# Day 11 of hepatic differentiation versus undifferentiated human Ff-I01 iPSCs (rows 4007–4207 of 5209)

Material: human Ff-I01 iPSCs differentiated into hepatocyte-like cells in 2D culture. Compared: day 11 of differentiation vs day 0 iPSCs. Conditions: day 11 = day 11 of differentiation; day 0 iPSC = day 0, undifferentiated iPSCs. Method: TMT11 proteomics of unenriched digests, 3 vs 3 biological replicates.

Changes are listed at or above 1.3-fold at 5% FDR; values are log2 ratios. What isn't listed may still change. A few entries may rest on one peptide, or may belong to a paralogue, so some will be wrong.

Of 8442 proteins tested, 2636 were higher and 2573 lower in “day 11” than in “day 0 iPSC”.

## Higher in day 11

| symbol | accession | protein name | log2 ratio |
| --- | --- | --- | --- |
| BAZ2A | J3QK86 | Bromodomain adjacent to zinc finger domain protein 2A | +0.8 |
| LRATD2 | Q96KN1 | Protein LRATD2 | +0.8 |
| RBM15 | Q96T37 | RNA-binding protein 15 | +0.8 |
| ABCD3 | E7EUE1 | ATP-binding cassette sub-family D member 3 | +0.8 |
| NRCAM | C9JYY6 | Neuronal cell adhesion molecule | +0.8 |
| PPP1R13L | Q8WUF5 | RelA-associated inhibitor | +0.8 |
| ATAD3A | Q9NVI7 | ATPase family AAA domain-containing protein 3A | +0.8 |
| CPNE8 | Q86YQ8 | Copine-8 | +0.8 |
| GHDC | Q8N2G8 | GH3 domain-containing protein | +0.8 |
| PRODH | O43272 | Proline dehydrogenase 1, mitochondrial | +0.8 |
| FXR2 | P51116 | RNA-binding protein FXR2 | +0.8 |
| MYO18A | J3KNX9 | Unconventional myosin-XVIIIa | +0.8 |
| FGD6 | Q6ZV73 | FYVE, RhoGEF and PH domain-containing protein 6 | +0.8 |
| RPS27 | P42677 | Small ribosomal subunit protein eS27 | +0.8 |
| DUSP22 | Q9NRW4 | Dual specificity protein phosphatase 22 | +0.8 |
| MCUR1 | Q96AQ8 | Mitochondrial calcium uniporter regulator 1 | +0.8 |
| MARCKS | P29966 | Myristoylated alanine-rich C-kinase substrate | +0.8 |
| MGRN1 | K7EPJ5 | E3 ubiquitin-protein ligase MGRN1 | +0.8 |
| CLK4 | Q9HAZ1 | Dual specificity protein kinase CLK4 | +0.8 |
| CLCN7 | P51798 | H(+)/Cl(-) exchange transporter 7 | +0.8 |
| BLOC1S1 | P78537 | Biogenesis of lysosome-related organelles complex 1 subunit 1 | +0.8 |
| ATP11C | Q8NB49 | Phospholipid-transporting ATPase IG | +0.8 |
| MMTAG2 | Q9BU76 | Multiple myeloma tumor-associated protein 2 | +0.8 |
| COG1 | Q8WTW3 | Conserved oligomeric Golgi complex subunit 1 | +0.8 |
| NFKBIL1 | Q5STV6 | NF-kappa-B inhibitor-like protein 1 | +0.7 |
| SPR | P35270 | Sepiapterin reductase | +0.7 |
| CCL15 | H7BYL4 | C-C motif chemokine 15 | +0.7 |
| ARHGEF15 | O94989 | Rho guanine nucleotide exchange factor 15 | +0.7 |
| DIDO1 | Q9BTC0 | Death-inducer obliterator 1 | +0.7 |
| TACO1 | Q9BSH4 | Translational activator of cytochrome c oxidase 1 | +0.7 |
| TJP2 | Q9UDY2 | Tight junction protein 2 | +0.7 |
| SRSF8 | Q9BRL6 | Serine/arginine-rich splicing factor 8 | +0.7 |
| TFAM | Q00059 | Transcription factor A, mitochondrial | +0.7 |
| CHSY3 | Q70JA7 | Chondroitin sulfate synthase 3 | +0.7 |
| LRIG2 | O94898 | Leucine-rich repeats and immunoglobulin-like domains protein 2 | +0.7 |
| YJU2B | P13994 | Probable splicing factor YJU2B | +0.7 |
| RAB14 | P61106 | Ras-related protein Rab-14 | +0.7 |
| MED26 | O95402 | Mediator of RNA polymerase II transcription subunit 26 | +0.7 |
| RBMX | P38159 | RNA-binding motif protein, X chromosome | +0.7 |
| DPM3 | Q9P2X0 | Dolichol-phosphate mannosyltransferase subunit 3 | +0.7 |
| TXNDC12 | O95881 | Thioredoxin domain-containing protein 12 | +0.7 |
| MSL2 | Q9HCI7 | E3 ubiquitin-protein ligase MSL2 | +0.7 |
| PTPRK | F5GXI4 | Protein-tyrosine-phosphatase | +0.7 |
| IDH3A | P50213 | Isocitrate dehydrogenase [NAD] subunit alpha, mitochondrial | +0.7 |
| RAB5B | P61020 | Ras-related protein Rab-5B | +0.7 |
| CASKIN2 | Q8WXE0 | Caskin-2 | +0.7 |
| BMP2K | Q9NSY1 | BMP-2-inducible protein kinase | +0.7 |
| PBRM1 | Q86U86 | Protein polybromo-1 | +0.7 |
| RPS6KA4 | E9PJN1 | Ribosomal protein S6 kinase | +0.7 |
| PLTP | B3KUE5 | Phospholipid transfer protein | +0.7 |
| CANT1 | Q8WVQ1 | Soluble calcium-activated nucleotidase 1 | +0.7 |
| BIN1 | O00499 | Myc box-dependent-interacting protein 1 | +0.7 |
| AKAP17A | Q02040 | A-kinase anchor protein 17A | +0.7 |
| C19orf25 | Q9UFG5 | UPF0449 protein C19orf25 | +0.7 |
| NAGPA | Q9UK23 | N-acetylglucosamine-1-phosphodiester alpha-N-acetylglucosaminidase | +0.7 |
| HTATIP2 | Q9BUP3 | Protein HTATIP2 | +0.7 |
| PPP1R18 | Q6NYC8 | Phostensin | +0.7 |
| NOC3L | A6NJZ9 | Nucleolar complex protein 3 homolog | +0.7 |
| DPM1 | Q5QPK2 | Dolichol-phosphate mannosyltransferase subunit 1 | +0.7 |
| ARFRP1 | Q13795 | ADP-ribosylation factor-related protein 1 | +0.7 |
| TAMM41 | Q96BW9 | Phosphatidate cytidylyltransferase, mitochondrial | +0.7 |
| STARD3 | J3QLM1 | StAR-related lipid transfer protein 3 | +0.7 |
| EXOC8 | Q8IYI6 | Exocyst complex component 8 | +0.7 |
| HSPA13 | P48723 | Heat shock 70 kDa protein 13 | +0.7 |
| OPA3 | Q9H6K4 | Optic atrophy 3 protein | +0.7 |
| TSC22D2 | O75157 | TSC22 domain family protein 2 | +0.7 |
| KCT2 | Q8NC54 | Keratinocyte-associated transmembrane protein 2 | +0.7 |
| FKBP2 | P26885 | Peptidyl-prolyl cis-trans isomerase FKBP2 | +0.7 |
| CHIC2 | D6RDW7 | Cysteine-rich hydrophobic domain-containing protein 2 | +0.7 |
| KLHL22 | Q53GT1 | Kelch-like protein 22 | +0.7 |
| NDUFB2 | C9IZW8 | NADH dehydrogenase [ubiquinone] 1 beta subcomplex subunit 2, mitochondrial | +0.7 |
| TMED7 | Q9Y3B3 | Transmembrane emp24 domain-containing protein 7 | +0.7 |
| SDF2L1 | Q9HCN8 | Stromal cell-derived factor 2-like protein 1 | +0.7 |
| LRRC8A | Q8IWT6 | Volume-regulated anion channel subunit LRRC8A | +0.7 |
| RALA | P11233 | Ras-related protein Ral-A | +0.7 |
| SNX30 | Q5VWJ9 | Sorting nexin-30 | +0.7 |
| ZFYVE9 | O95405 | Zinc finger FYVE domain-containing protein 9 | +0.7 |
| GNB1 | P62873 | Guanine nucleotide-binding protein G(I)/G(S)/G(T) subunit beta-1 | +0.7 |
| GBF1 | Q92538 | Golgi-specific brefeldin A-resistance guanine nucleotide exchange factor 1 | +0.7 |
| SLC4A2 | P04920 | Anion exchange protein 2 | +0.7 |
| ARGLU1 | Q9NWB6 | Arginine and glutamate-rich protein 1 | +0.7 |
| ARHGAP26 | Q9UNA1 | Rho GTPase-activating protein 26 | +0.7 |
| PCBP4 | C9J0A4 | Poly(rC)-binding protein 4 | +0.7 |
| DCAF5 | Q96JK2 | DDB1- and CUL4-associated factor 5 | +0.7 |
| CTIF | O43310 | CBP80/20-dependent translation initiation factor | +0.7 |
| INTS12 | Q96CB8 | Integrator complex subunit 12 | +0.7 |
| VANGL1 | Q8TAA9 | Vang-like protein 1 | +0.7 |
| CLGN | O14967 | Calmegin | +0.7 |
| PHF1 | E9PQT8 | PHD finger protein 1 | +0.7 |
| KHDRBS3 | O75525 | KH domain-containing, RNA-binding, signal transduction-associated protein 3 | +0.7 |
| LMNB1 | P20700 | Lamin-B1 | +0.7 |
| CENPB | P07199 | Major centromere autoantigen B | +0.7 |
| SLFN5 | Q08AF3 | Schlafen family member 5 | +0.7 |
| MED12 | Q93074 | Mediator of RNA polymerase II transcription subunit 12 | +0.7 |
| SPTLC2 | O15270 | Serine palmitoyltransferase 2 | +0.7 |
| MSRB2 | Q9Y3D2 | Methionine-R-sulfoxide reductase B2, mitochondrial | +0.7 |
| RPUSD4 | Q96CM3 | Pseudouridylate synthase RPUSD4, mitochondrial | +0.7 |
| NT5DC3 | Q86UY8 | 5'-nucleotidase domain-containing protein 3 | +0.7 |
| NT5DC2 | Q9H857 | 5'-nucleotidase domain-containing protein 2 | +0.7 |
| PRRC1 | Q96M27 | Protein PRRC1 | +0.7 |
| FAHD1 | Q6P587 | Oxaloacetate tautomerase FAHD1, mitochondrial | +0.7 |

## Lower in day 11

| gene | accession | description | log2 ratio |
| --- | --- | --- | --- |
| AVL9 | B8ZZW5 | Late secretory pathway protein AVL9 homolog | -0.6 |
| TCEB2 | B8ZZU8 | Transcription elongation factor B polypeptide 2 | -0.6 |
| TRIM26 | Q12899 | Tripartite motif-containing protein 26 | -0.6 |
| BTF3L4 | Q96K17 | Transcription factor BTF3 homolog 4 | -0.6 |
| HEXIM2 | Q96MH2 | Protein HEXIM2 | -0.6 |
| CYFIP2 | E7EVJ5 | Cytoplasmic FMR1-interacting protein 2 | -0.6 |
| SPOP | O43791 | Speckle-type POZ protein | -0.6 |
| TNPO2 | O14787 | Transportin-2 | -0.6 |
| SUGP1 | Q8IWZ8 | SURP and G-patch domain-containing protein 1 | -0.6 |
| GEMIN8 | Q9NWZ8 | Gem-associated protein 8 | -0.6 |
| GET3 | O43681 | ATPase GET3 | -0.6 |
| FAU | E9PR30 | 40S ribosomal protein S30 | -0.6 |
| MAPK8 | P45983 | Mitogen-activated protein kinase 8 | -0.6 |
| SAMD1 | Q6SPF0 | Sterile alpha motif domain-containing protein 1 | -0.6 |
| UNC119B | A6NIH7 | Protein unc-119 homolog B | -0.6 |
| XRCC5 | P13010 | X-ray repair cross-complementing protein 5 | -0.6 |
| ZMYM2 | Q9UBW7 | Zinc finger MYM-type protein 2 | -0.6 |
| RPL4 | P36578 | Large ribosomal subunit protein uL4 | -0.6 |
| EEFSEC | C9J8T0 | Selenocysteine-specific elongation factor | -0.6 |
| RPS25 | P62851 | Small ribosomal subunit protein eS25 | -0.6 |
| CDK11B | P21127 | Cyclin-dependent kinase 11B | -0.6 |
| SMG7 | E9PD50 | Protein SMG7 | -0.6 |
| DYNC1I2 | Q13409 | Cytoplasmic dynein 1 intermediate chain 2 | -0.6 |
| SETX | Q7Z333 | Probable helicase senataxin | -0.6 |
| PSMD1 | Q99460 | 26S proteasome non-ATPase regulatory subunit 1 | -0.6 |
| GSTP1 | P09211 | Glutathione S-transferase P | -0.6 |
| SERPING1 | H9KV48 | Plasma protease C1 inhibitor | -0.6 |
| JMJD1C | Q15652 | Probable JmjC domain-containing histone demethylation protein 2C | -0.6 |
| SKIC2 | Q15477 | Superkiller complex protein 2 | -0.6 |
| CPSF3 | Q9UKF6 | Cleavage and polyadenylation specificity factor subunit 3 | -0.6 |
| TRIM21 | F5H012 | E3 ubiquitin-protein ligase TRIM21 | -0.6 |
| PPP1R11 | O60927 | E3 ubiquitin-protein ligase PPP1R11 | -0.6 |
| CAMSAP1 | Q5T5Y3 | Calmodulin-regulated spectrin-associated protein 1 | -0.6 |
| USP7 | Q93009 | Ubiquitin carboxyl-terminal hydrolase 7 | -0.6 |
| EIF3A | Q14152 | Eukaryotic translation initiation factor 3 subunit A | -0.6 |
| GOLPH3L | Q9H4A5 | Golgi phosphoprotein 3-like | -0.6 |
| PFDN1 | O60925 | Prefoldin subunit 1 | -0.6 |
| RSRC2 | Q7L4I2 | Arginine/serine-rich coiled-coil protein 2 | -0.6 |
| SART3 | F8VV04 |  | -0.6 |
| SEPT10 | E7EW69 | Septin-10 | -0.6 |
| CERT1 | Q9Y5P4 | Ceramide transfer protein | -0.6 |
| CNOT8 | Q9UFF9 | CCR4-NOT transcription complex subunit 8 | -0.6 |
| CLASP2 | O75122 | CLIP-associating protein 2 | -0.6 |
| ABHD14B | B4DQI4 | Alpha/beta hydrolase domain-containing protein 14B | -0.6 |
| K7EKZ9 | K7EKZ9 |  | -0.6 |
| PSMA3 | P25788 | Proteasome subunit alpha type-3 | -0.6 |
| AAAS | Q9NRG9 | Aladin | -0.6 |
| TWF2 | Q6IBS0 | Twinfilin-2 | -0.6 |
| PNISR | Q8TF01 | Arginine/serine-rich protein PNISR | -0.6 |
| CFL2 | Q9Y281 | Cofilin-2 | -0.6 |
| AGFG1 | P52594 | Arf-GAP domain and FG repeat-containing protein 1 | -0.6 |
| EIF3D | O15371 | Eukaryotic translation initiation factor 3 subunit D | -0.6 |
| GGA2 | Q9UJY4 | ADP-ribosylation factor-binding protein GGA2 | -0.6 |
| TIPRL | O75663 | TIP41-like protein | -0.6 |
| RPL34 | P49207 | Large ribosomal subunit protein eL34 | -0.6 |
| IKBKB | O14920 | Inhibitor of nuclear factor kappa-B kinase subunit beta | -0.6 |
| CCNT2 | O60583 | Cyclin-T2 | -0.6 |
| C2orf69 | Q8N8R5 | Mitochondrial protein C2orf69 | -0.6 |
| PAN3 | Q58A45 | PAN2-PAN3 deadenylation complex subunit PAN3 | -0.6 |
| DMAC2L | Q99766 | ATP synthase subunit s, mitochondrial | -0.6 |
| PPP1R12A | O14974 | Protein phosphatase 1 regulatory subunit 12A | -0.6 |
| KDM8 | Q8N371 | Bifunctional peptidase and arginyl-hydroxylase JMJD5 | -0.6 |
| RB1 | P06400 | Retinoblastoma-associated protein | -0.6 |
| SCAF1 | Q9H7N4 | Splicing factor, arginine/serine-rich 19 | -0.6 |
| PKNOX1 | P55347 | Homeobox protein PKNOX1 | -0.6 |
| ZFP36L1 | Q07352 | mRNA decay activator protein ZFP36L1 | -0.6 |
| SUMO1 | B8ZZN6 | Small ubiquitin-related modifier 1 | -0.6 |
| USP10 | Q14694 | Ubiquitin carboxyl-terminal hydrolase 10 | -0.6 |
| TAB2 | Q9NYJ8 | TGF-beta-activated kinase 1 and MAP3K7-binding protein 2 | -0.6 |
| TBC1D13 | Q9NVG8 | TBC1 domain family member 13 | -0.6 |
| CHCHD5 | Q9BSY4 | Coiled-coil-helix-coiled-coil-helix domain-containing protein 5 | -0.6 |
| ZNF286A | Q9HBT8 | Zinc finger protein 286A | -0.6 |
| EDC4 | Q6P2E9 | Enhancer of mRNA-decapping protein 4 | -0.6 |
| MZT1 | Q08AG7 | Mitotic-spindle organizing protein 1 | -0.6 |
| DHX40 | Q8IX18 | Probable ATP-dependent RNA helicase DHX40 | -0.6 |
| SULT1A3 | P50224 | Sulfotransferase 1A3 | -0.6 |
| FASTKD2 | Q9NYY8 | FAST kinase domain-containing protein 2, mitochondrial | -0.6 |
| GYG1 | G5E9W8 | Glycogenin-1 | -0.6 |
| ENTR1 | Q96C92 | Endosome-associated-trafficking regulator 1 | -0.6 |
| DIS3L | Q8TF46 | DIS3-like exonuclease 1 | -0.6 |
| ARNT | P27540 | Aryl hydrocarbon receptor nuclear translocator | -0.6 |
| CUTC | Q9NTM9 | Copper homeostasis protein cutC homolog | -0.6 |
| SMAD4 | K7EIU8 | Mothers against decapentaplegic homolog | -0.6 |
| EHMT1 | Q9H9B1 | Histone-lysine N-methyltransferase EHMT1 | -0.6 |
| NPAT | Q14207 | Protein NPAT | -0.6 |
| ACTL6A | O96019 | Actin-like protein 6A | -0.6 |
| RPL27 | P61353 | Large ribosomal subunit protein eL27 | -0.6 |
| FN3KRP | Q9HA64 | Ketosamine-3-kinase | -0.6 |
| CPNE1 | F2Z2V0 | Copine-1 | -0.6 |
| PIN1 | Q13526 | Peptidyl-prolyl cis-trans isomerase NIMA-interacting 1 | -0.6 |
| PSMD13 | Q9UNM6 | 26S proteasome non-ATPase regulatory subunit 13 | -0.6 |
| PSMB5 | P28074 | Proteasome subunit beta type-5 | -0.6 |
| WBP4 | O75554 | WW domain-binding protein 4 | -0.6 |
| MYO5A | F8WE88 | Unconventional myosin-Va | -0.6 |
| MTHFD1L | Q6UB35 | Monofunctional C1-tetrahydrofolate synthase, mitochondrial | -0.6 |
| MED30 | Q96HR3 | Mediator of RNA polymerase II transcription subunit 30 | -0.6 |
| GYLTL1B | E9PIZ2 | Glycosyltransferase-like protein LARGE2 | -0.6 |
| UBE2V1 | Q13404 | Ubiquitin-conjugating enzyme E2 variant 1 | -0.6 |
| DIP2B | Q9P265 | Disco-interacting protein 2 homolog B | -0.6 |
| CNOT6 | Q9ULM6 | CCR4-NOT transcription complex subunit 6 | -0.6 |